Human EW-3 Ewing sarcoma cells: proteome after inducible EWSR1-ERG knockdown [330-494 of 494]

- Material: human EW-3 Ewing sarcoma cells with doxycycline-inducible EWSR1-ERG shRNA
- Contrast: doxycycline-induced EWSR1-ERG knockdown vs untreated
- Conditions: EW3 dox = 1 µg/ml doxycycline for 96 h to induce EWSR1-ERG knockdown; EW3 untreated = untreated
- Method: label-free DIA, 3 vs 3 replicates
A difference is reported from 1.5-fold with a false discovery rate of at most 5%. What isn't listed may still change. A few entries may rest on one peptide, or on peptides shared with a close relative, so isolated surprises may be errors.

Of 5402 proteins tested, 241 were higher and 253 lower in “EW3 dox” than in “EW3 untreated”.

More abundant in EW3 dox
- Septin-6 (SEPTIN6); 1.6x
- Synaptotagmin-1 (SYT1); 1.6x
- Phosphoprotein associated with glycosphingolipid-enriched microdomains 1 (PAG1); 1.6x
- Alpha-actinin-1 (ACTN1); 1.6x
- Regulator of G-protein signaling 3 (RGS3); 1.6x
- Adaptin ear-binding coat-associated protein 1 (NECAP1); 1.6x
- Protein Aster-A (GRAMD1A); 1.6x
- cGMP-specific 3',5'-cyclic phosphodiesterase (PDE5A); 1.6x
- EH domain-containing protein 3 (EHD3); 1.6x
- Casein kinase I isoform delta (CSNK1D); 1.6x
- Proline-serine-threonine phosphatase-interacting protein 2 (PSTPIP2); 1.6x
- 5'-AMP-activated protein kinase subunit beta-2 (PRKAB2); 1.6x
- Glutathione peroxidase 1 (GPX1); 1.6x
- Protein O-glucosyltransferase 1 (POGLUT1); 1.6x
- Peptidyl-prolyl cis-trans isomerase FKBP7 (FKBP7); 1.6x
- Formin-like protein 3 (FMNL3); 1.6x
- Very long chain fatty acid elongase 1 (ELOVL1); 1.6x
- V-type proton ATPase subunit G 1 (ATP6V1G1); 1.6x
- MAGUK p55 subfamily member 2 (MPP2); 1.6x
- Tubulin beta-3 chain (TUBB3); 1.6x
- Synaptotagmin-15 (SYT15); 1.6x
- Myosin-9 (MYH9); 1.6x
- Rab GTPase-binding effector protein 2 (RABEP2); 1.6x
- Hippocalcin-like protein 1 (HPCAL1); 1.6x
- Reticulocalbin-1 (RCN1); 1.6x
- Phosphatidylinositol 5-phosphate 4-kinase type-2 beta (PIP4K2B); 1.6x
- Ribosomal protein eS27-like (RPS27L); 1.6x
- Protein CDV3 homolog (CDV3); 1.6x
- 2,4-dienoyl-CoA reductase [(3E)-enoyl-CoA-producing], mitochondrial (DECR1); 1.6x
- Lysosomal protective protein (CTSA); 1.6x
- Adenylate kinase isoenzyme 1 (AK1); 1.6x
- Neuronal growth regulator 1 (NEGR1); 1.6x
- Calpain-1 catalytic subunit (CAPN1); 1.6x
- SH3 domain-binding glutamic acid-rich-like protein 2 (SH3BGRL2); 1.6x
- Sodium-coupled neutral amino acid symporter 2 (SLC38A2); 1.6x
- N-acetylglucosamine-6-sulfatase (GNS); 1.6x
- Heat shock 70 kDa protein 6 (HSPA6); 1.6x
- Parathymosin (PTMS); 1.6x
- Histone H1.0 (H1-0); 1.6x
- Tropomyosin beta chain (TPM2); 1.6x
- Ras-related protein Ral-B (RALB); 1.6x
- Citron Rho-interacting kinase (CIT); 1.6x
- Putative hydrolase DDAH2 (DDAH2); 1.6x
- Fibulin-1 (FBLN1); 1.6x
- Tyrosine-protein kinase ABL1 (ABL1); 1.6x
- Enoyl-CoA delta isomerase 1, mitochondrial (ECI1); 1.5x
- Transmembrane protein 132A (TMEM132A); 1.5x
- Laminin subunit alpha-2 (LAMA2); 1.5x
- Evolutionarily conserved signaling intermediate in Toll pathway, mitochondrial (ECSIT); 1.5x
- Soluble lamin-associated protein of 75 kDa (FAM169A); 1.5x
- Ephrin type-A receptor 3 (EPHA3); 1.5x
- Adhesion G-protein coupled receptor G2 (ADGRG2); 1.5x
- Ankyrin repeat domain-containing protein 35 (ANKRD35); 1.5x
- Nuclear receptor coactivator 3 (NCOA3); 1.5x
- Oxidation resistance protein 1 (OXR1); 1.5x
- Ras-related protein R-Ras (RRAS); 1.5x
- 3-hydroxyanthranilate 3,4-dioxygenase (HAAO); 1.5x
- Tyrosine-protein phosphatase non-receptor type 14 (PTPN14); 1.5x
- Acyl-CoA dehydrogenase family member 10 (ACAD10); 1.5x
- Synaptic vesicle membrane protein VAT-1 homolog (VAT1); 1.5x
- Stimulator of interferon genes protein (STING1); 1.5x
- ATP synthase peripheral stalk subunit OSCP, mitochondrial (ATP5PO); 1.5x
- Outer mitochondrial transmembrane helix translocase (ATAD1); 1.5x
- Sepiapterin reductase (SPR); 1.5x
- RNA-binding protein FXR2 (FXR2); 1.5x
- PRA1 family protein 3 (ARL6IP5); 1.5x
- Integral membrane protein 2C (ITM2C); 1.5x
- Protein LSM14 homolog B (LSM14B); 1.5x
- Nicotinate phosphoribosyltransferase (NAPRT); 1.5x
- Rootletin (CROCC); 1.5x
- Protein tweety homolog 3 (TTYH3); 1.5x
- Battenin (CLN3); 1.5x
- PDZ and LIM domain protein 7 (PDLIM7); 1.5x
- Tenascin (TNC); 1.5x
- Peroxisome proliferator-activated receptor gamma (PPARG); 1.5x
- RNA binding motif protein, X-linked-like-1 (RBMXL1); 1.5x

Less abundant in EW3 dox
- Protein regulator of cytokinesis 1 (PRC1); 1.6x
- Far upstream element-binding protein 2 (KHSRP); 1.6x
- 18S rRNA (guanine-N(7))-methyltransferase (BUD23); 1.6x
- Kinesin light chain 1 (KLC1); 1.6x
- Large ribosomal subunit protein mL62 (MRPL58); 1.6x
- Small nuclear ribonucleoprotein-associated proteins B and B' (SNRPB); 1.6x
- Succinate-semialdehyde dehydrogenase, mitochondrial (ALDH5A1); 1.6x
- Proliferating cell nuclear antigen (PCNA); 1.6x
- Mitochondrial glutamate carrier 1 (SLC25A22); 1.6x
- Protein HEXIM2 (HEXIM2); 1.6x
- N-alpha-acetyltransferase 50 (NAA50); 1.6x
- Guanine nucleotide-binding protein subunit beta-like protein 1 (GNB1L); 1.6x
- Monocarboxylate transporter 1 (SLC16A1); 1.6x
- Transcriptional repressor NF-X1 (NFX1); 1.6x
- Ubiquitin carboxyl-terminal hydrolase 39 (USP39); 1.6x
- G kinase-anchoring protein 1 (GKAP1); 1.6x
- Endophilin-B1 (SH3GLB1); 1.6x
- IQ and AAA domain-containing protein 1-like (IQCA1L); 1.6x
- Zinc phosphodiesterase ELAC protein 2 (ELAC2); 1.6x
- Large ribosomal subunit protein bL34m (MRPL34); 1.6x
- DnaJ homolog subfamily C member 2 (DNAJC2); 1.6x
- Macrophage-expressed gene 1 protein (MPEG1); 1.6x
- Low-density lipoprotein receptor (LDLR); 1.6x
- DNA replication complex GINS protein PSF3 (GINS3); 1.6x
- Speckle targeted PIP5K1A-regulated poly(A) polymerase (TUT1); 1.6x
- Kinesin light chain 2 (KLC2); 1.6x
- Peroxisomal acyl-coenzyme A oxidase 1 (ACOX1); 1.6x
- Structural maintenance of chromosomes protein 2 (SMC2); 1.6x
- Charged multivesicular body protein 3 (CHMP3); 1.6x
- Translocon-associated protein subunit delta (SSR4); 1.6x
- F-box-like/WD repeat-containing protein TBL1XR1 (TBL1XR1); 1.6x
- Immunity-related GTPase family Q protein (IRGQ); 1.6x
- Inosine-5'-monophosphate dehydrogenase 2 (IMPDH2); 1.6x
- Nectin-2 (NECTIN2); 1.6x
- Protein diaphanous homolog 2 (DIAPH2); 1.6x
- Nuclear receptor corepressor 2 (NCOR2); 1.6x
- Large ribosomal subunit protein bL35m (MRPL35); 1.6x
- CXADR-like membrane protein (CLMP); 1.6x
- CD320 antigen (CD320); 1.6x
- Squalene monooxygenase (SQLE); 1.6x
- Mini-chromosome maintenance complex-binding protein (MCMBP); 1.6x
- Basigin (BSG); 1.6x
- Ras GTPase-activating protein-binding protein 1 (G3BP1); 1.6x
- COMM domain-containing protein 8 (COMMD8); 1.6x
- Kelch-like protein 22 (KLHL22); 1.6x
- Mitochondrial fission factor (MFF); 1.6x
- Catenin delta-1 (CTNND1); 1.6x
- Protein piccolo (PCLO); 1.6x
- Sister chromatid cohesion protein PDS5 homolog A (PDS5A); 1.6x
- Leucine-rich repeat transmembrane protein FLRT2 (FLRT2); 1.6x
- Polyadenylate-binding protein-interacting protein 1 (PAIP1); 1.6x
- DNA polymerase delta subunit 2 (POLD2); 1.6x
- 2',3'-cyclic-nucleotide 3'-phosphodiesterase (CNP); 1.6x
- Centrosome-associated protein 350 (CEP350); 1.6x
- Cyclin-dependent kinase 2 (CDK2); 1.5x
- Inactive C-alpha-formylglycine-generating enzyme 2 (SUMF2); 1.5x
- Patatin-like phospholipase domain-containing protein 2 (PNPLA2); 1.5x
- Transforming acidic coiled-coil-containing protein 1 (TACC1); 1.5x
- Centrosomal protein of 290 kDa (CEP290); 1.5x
- RNA-binding protein 45 (RBM45); 1.5x
- Eukaryotic translation initiation factor 4B (EIF4B); 1.5x
- Ras-related protein Rab-21 (RAB21); 1.5x
- E3 ubiquitin-protein ligase RNF114 (RNF114); 1.5x
- Large ribosomal subunit protein mL65 (MRPS30); 1.5x
- TBC1 domain family member 10B (TBC1D10B); 1.5x
- Protein strawberry notch homolog 1 (SBNO1); 1.5x
- Large ribosomal subunit protein uL2m (MRPL2); 1.5x
- Ubinuclein-1 (UBN1); 1.5x
- DNA repair endonuclease XPF (ERCC4); 1.5x
- Calcium-binding protein 39 (CAB39); 1.5x
- Methylsterol monooxygenase 1 (MSMO1); 1.5x
- Large ribosomal subunit protein bL17m (MRPL17); 1.5x
- ATP-dependent 6-phosphofructokinase, platelet type (PFKP); 1.5x
- DNA ligase 1 (LIG1); 1.5x
- N-alpha-acetyltransferase 10 (NAA10); 1.5x
- Inositol 1,4,5-trisphosphate-gated calcium channel ITPR1 (ITPR1); 1.5x
- Centromere protein K (CENPK); 1.5x
- Protein O-glucosyltransferase 3 (POGLUT3); 1.5x
- Transcription factor A, mitochondrial (TFAM); 1.5x
- Isobutyryl-CoA dehydrogenase, mitochondrial (ACAD8); 1.5x
- Insulin-like growth factor 2 mRNA-binding protein 1 (IGF2BP1); 1.5x
- Pyrroline-5-carboxylate reductase 2 (PYCR2); 1.5x
- Kinesin-like protein KIFC1 (KIFC1); 1.5x
- Plakophilin-1 (PKP1); 1.5x
- D-3-phosphoglycerate dehydrogenase (PHGDH); 1.5x
- LIM domain-containing protein ajuba (AJUBA); 1.5x
- Rac GTPase-activating protein 1 (RACGAP1); 1.5x
- 4-hydroxyphenylpyruvate dioxygenase-like protein (HPDL); 1.5x
- Dolichyl-diphosphooligosaccharide--protein glycosyltransferase subunit STT3B (STT3B); 1.5x